Homo sapiens UDP-glucose:glycoprotein glucosyltransferase 2 (UGGT2) [Q9NYU1] (entries 1 to 151 of 303)

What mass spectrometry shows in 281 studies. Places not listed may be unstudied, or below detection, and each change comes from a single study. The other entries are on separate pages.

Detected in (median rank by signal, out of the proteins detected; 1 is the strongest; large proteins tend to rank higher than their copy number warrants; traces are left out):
fibroblasts (Homo sapiens with Human betaherpesvirus 5): no. 460 of 6900 (1 study)
germinal vesicle oocytes: no. 700 of 6000 (1 study)
MRC-5 cells: no. 840 of 5900 (1 study)
astrocytes: no. 930 of 5600 (1 study)
MRC-5 cells (Homo sapiens with Simian adenovirus Y25 with Severe acute respiratory syndrome coronavirus 2): no. 1000 of 5900 (1 study)
bone marrow-derived mesenchymal stromal cells: no. 360 of 650 (1 study)
mesangial cells: no. 1200 of 6800 (1 study)
testis: no. 1100 of 5700 (1 study)
kidney tubular epithelial cells: no. 1400 of 9200 (1 study)
astrocytes (Homo sapiens with Severe acute respiratory syndrome coronavirus 2): no. 1100 of 5600 (1 study)
astrocytes (Homo sapiens with Human immunodeficiency virus 1 with Severe acute respiratory syndrome coronavirus 2): no. 1100 of 5600 (1 study)
DKFZ-BT40 cells: no. 1100 of 5600 (1 study)
ARPE-19 cells: no. 1500 of 8300 (1 study)
trophectoderm-like cells: no. 1600 of 8600 (1 study)
foreskin fibroblasts: no. 1600 of 7200 (1 study)
HFFF2 cells: no. 1600 of 6700 (1 study)
HFF-1 cells (Homo sapiens with Human betaherpesvirus 5): no. 1500 of 5100 (1 study)
SaOS-2 cells: no. 1500 of 5400 (2 studies, 1400 to 1700)
midbrain organoids: no. 1700 of 6300 (1 study)
HFFF-TERT fibroblasts (Homo sapiens with Human betaherpesvirus 5): no. 1800 of 7000 (2 studies, 820 to 2800)
TIG-3 cells: no. 1700 of 6700 (1 study)
proximal tubular epithelial cells: no. 1700 of 6400 (1 study)
synovial membrane: no. 1900 of 7000 (1 study)
bone marrow mesenchymal stem cells: no. 1700 of 5500 (2 studies, 1000 to 2400)
HFFF2 cells (Homo sapiens with Human betaherpesvirus 5): no. 1900 of 6800 (1 study)
A2780 cells: no. 2000 of 7600 (2 studies, 1900 to 2100)
1BR3-hTERT cells: no. 2000 of 7400 (1 study)
BE(2)-C cells: no. 2000 of 7400 (1 study)
DKFZ-BT66 cells: no. 1800 of 5700 (1 study)
lentoid bodies: no. 2300 of 8700 (1 study)
BT-549 cells: no. 2100 of 7000 (3 studies, 1700 to 2400)
hepatic stellate cells: no. 2000 of 6400 (1 study)
mesenchymal stem cells: no. 2100 of 6300 (3 studies, 1000 to 2300)
articular chondrocytes: no. 2200 of 7200 (1 study)
D283 Med cells: no. 2600 of 9600 (1 study)
soleus muscle: no. 2000 of 5800 (1 study)
iPSC-derived cardioids: no. 1800 of 4600 (1 study)
HFFF-TERT fibroblasts (Homo sapiens with Vaccinia virus): no. 2300 of 6900 (2 studies, 1700 to 2800)
cholangiocytes: no. 2400 of 7500 (1 study)
iPSC-derived endothelial cells: no. 2300 of 6700 (1 study)
HFFF-TERT fibroblasts: no. 2300 of 6900 (2 studies, 1900 to 2800)
fibroblasts (Homo sapiens with Murine respirovirus): no. 2400 of 7300 (1 study)
embryoid bodies: no. 2700 of 9000 (1 study)
placenta barrier model: no. 2400 of 7000 (1 study)
bile duct: no. 2000 of 4600 (1 study)
osteoblasts: no. 2500 of 7100 (1 study)
frontal cortex: no. 1900 of 4200 (2 studies, 72 to 3700)
bone marrow stromal stem cells: no. 1800 of 3700 (1 study)
umbilical vein endothelial cells: no. 2300 of 6200 (2 studies, 1400 to 3200)
pheochromocytoma cells: no. 1800 of 3600 (1 study)
SNU-423 cells: no. 2400 of 6600 (1 study)
colon goblet cells: no. 2500 of 6800 (1 study)
BJ fibroblasts: no. 1500 of 2500 (1 study)
Hep3B2.1-7 cells: no. 2500 of 6600 (1 study)
CD8+ T cell clones: no. 1600 of 2800 (1 study)
N/TERT-1 keratinocytes: no. 2600 of 6900 (1 study)
granulosa cells: no. 2100 of 4600 (3 studies, 1600 to 2500)
renal proximal tubular epithelial cells (Homo sapiens with BK polyomavirus): no. 2800 of 7500 (1 study)
IMR-90 cells: no. 2900 of 7500 (1 study)
valve interstitial cells: no. 2900 of 7600 (1 study)
cancer-associated fibroblasts: no. 2800 of 6700 (2 studies, 1200 to 4400)
renal proximal tubular epithelial cells: no. 3000 of 7500 (1 study)
Hs 578T cells: no. 2700 of 5800 (1 study)
coronary artery smooth muscle cells: no. 2200 of 3800 (1 study)
T-REx-293 cells: no. 3400 of 8900 (1 study)
HT-1080 cells: no. 3300 of 8500 (2 studies, 3100 to 3500)
Flp-In T-REx 293 cells: no. 3300 of 8300 (1 study)
BT-20 cells: no. 3300 of 8100 (1 study)
pancreatic cancer cells: no. 2300 of 4000 (1 study)
iPSC-derived astrocytes (Homo sapiens with JC polyomavirus): no. 3200 of 7600 (1 study)
anterior lens capsule: no. 2700 of 5500 (1 study)
breast tumor: no. 2400 of 4100 (1 study)
pericytes: no. 3000 of 6500 (1 study)
glioblastoma cells: no. 3500 of 8700 (2 studies, 3100 to 3900)
skin fibroblasts: no. 2800 of 5700 (3 studies, 2300 to 3000)
skeletal muscle fibers: no. 2100 of 3200 (1 study)
brain microvascular endothelial cells: no. 3000 of 6300 (2 studies, 1900 to 4100)
giant cell tumor of bone cells: no. 3200 of 7000 (1 study)
cartilage chondrocytes: no. 2100 of 3100 (1 study)
cardiac organoids: no. 2700 of 5100 (2 studies, 2500 to 3000)
Ishikawa cells: no. 3100 of 6800 (1 study)
HLE-B3 cells: no. 2600 of 4600 (1 study)
fibroblasts: no. 3100 of 6800 (5 studies, 700 to 3300)
GSC456 glioblastoma stem cells: no. 3200 of 7000 (1 study)
bone marrow mesenchymal stromal cells: no. 2700 of 4800 (2 studies, 2600 to 2800)
HEK293 Flp-In cells: no. 3600 of 8400 (1 study)
iPSC-derived cardiomyocytes: no. 3700 of 8800 (2 studies, 3100 to 4300)
SNU-387 cells: no. 3200 of 6300 (2 studies, 2200 to 4100)
osteosarcoma cells: no. 3300 of 7100 (1 study)
iPSC-derived astrocytes: no. 3300 of 6800 (3 studies, 900 to 3500)
Huh7 cells (Homo sapiens with MERS coronavirus): no. 3400 of 6900 (1 study)
HFF-1 cells: no. 3500 of 7200 (2 studies, 2000 to 5000)
A549 cells (Homo sapiens with Influenza A virus): no. 3900 of 8800 (2 studies, 3000 to 4800)
pericytes (Homo sapiens with Severe acute respiratory syndrome coronavirus 2): no. 3400 of 6500 (1 study)
liver sinusoidal endothelial cells: no. 3500 of 6800 (1 study)
glioma stem cells: no. 3900 of 8500 (2 studies, 3500 to 4200)
SW620 cells: no. 3600 of 7300 (2 studies, 2700 to 4500)
pericytes (Homo sapiens with Human immunodeficiency virus 1 with Severe acute respiratory syndrome coronavirus 2): no. 3400 of 6500 (1 study)
SH-SY5Y cells: no. 3900 of 8600 (6 studies, 1500 to 6200)
SUM159PT cells: no. 3200 of 5600 (1 study)
cerebral organoids: no. 3300 of 6100 (3 studies, 2100 to 5000)
heart left ventricle: no. 2700 of 4000 (2 studies, 1800 to 3700)
LS180 cells: no. 4500 of 11000 (1 study)
HEK293 cells: no. 3900 of 7900 (12 studies, middle half 3000 to 4600)
SK-BR-3 cells: no. 3300 of 5600 (1 study)
hTERT RPE-1 cells: no. 3700 of 7100 (3 studies, 1100 to 4400)
pleura: no. 3300 of 5500 (1 study)
A431 cells: no. 3900 of 8000 (2 studies, 3600 to 4300)
KM12SM cells: no. 3600 of 6700 (1 study)
iPSC-derived neural cells: no. 4000 of 8300 (1 study)
SNU-C5 cells (Homo sapiens with Escherichia coli): no. 4200 of 9100 (1 study)
dermal fibroblasts: no. 3400 of 5800 (6 studies, 2600 to 4700)
WM239A cells: no. 3800 of 7200 (1 study)
cultured cancer cells: no. 4100 of 8300 (1 study)
adrenal gland: no. 3400 of 5600 (2 studies, 2300 to 4400)
choroid plexus organoids: no. 3600 of 6300 (1 study)
U2OS cells: no. 4200 of 8700 (3 studies, 2900 to 6600)
KM12C cells: no. 3700 of 6800 (1 study)
MEL202 R625G-DEG cells: no. 4000 of 7900 (1 study)
cultured breast cell line: no. 3800 of 6900 (1 study)
iPSC-derived midbrain dopaminergic neurons: no. 3800 of 6800 (2 studies, 3200 to 4400)
SNU-C5 cells: no. 4100 of 8000 (1 study)
embryonic stem cells: no. 4400 of 9300 (2 studies, 3000 to 5800)
liver endothelial cells: no. 4300 of 8400 (1 study)
LPS141 cells: no. 3800 of 6600 (1 study)
MDA-MB-468 cells: no. 3800 of 6700 (3 studies, 3200 to 4300)
1321N1 cells: no. 4900 of 11000 (1 study)
PEO1 cells: no. 3700 of 6300 (1 study)
blastocyst: no. 3600 of 5800 (1 study)
prostate cancer organoids: no. 4000 of 7100 (1 study)
H4 cells: no. 3400 of 5100 (1 study)
melanoma: no. 4100 of 7400 (2 studies, 3200 to 5000)
blood outgrowth endothelial cells: no. 4400 of 8300 (1 study)
HCT116 cells: no. 4100 of 7000 (10 studies, middle half 3300 to 4400)
MDA-MB-231 cells: no. 4100 of 7000 (7 studies, 3300 to 4400)
gingival fibroblasts (Homo sapiens with Human alphaherpesvirus 1): no. 3500 of 5200 (1 study)
MDA-MB-231-LM2 cells: no. 3700 of 5600 (1 study)
fibroblasts (Homo sapiens with human cytomegalovirus): no. 4000 of 6600 (1 study)
HUVEC: no. 4500 of 8500 (3 studies, 4000 to 4800)
dermal microvascular endothelial cells: no. 4000 of 6500 (1 study)
Flp-In 293 cells: no. 4300 of 7700 (1 study)
MM.1S cells: no. 4500 of 8300 (1 study)
A375 cells: no. 3900 of 6200 (5 studies, 3100 to 4400)
HFFF-TERT fibroblasts (Homo sapiens with human cytomegalovirus): no. 3800 of 5800 (1 study)
cardiac endothelial cells: no. 4600 of 8400 (1 study)
K029A cells: no. 4000 of 6300 (1 study)
medulloblastoma: no. 4300 of 7200 (1 study)
THP-1 macrophages (Homo sapiens with Vaccinia virus): no. 4300 of 7200 (1 study)
MCF10A cells: no. 4200 of 6800 (4 studies, 3400 to 6100)
BJ-5ta cells: no. 4100 of 6400 (1 study)
T47D cells: no. 3800 of 5600 (1 study)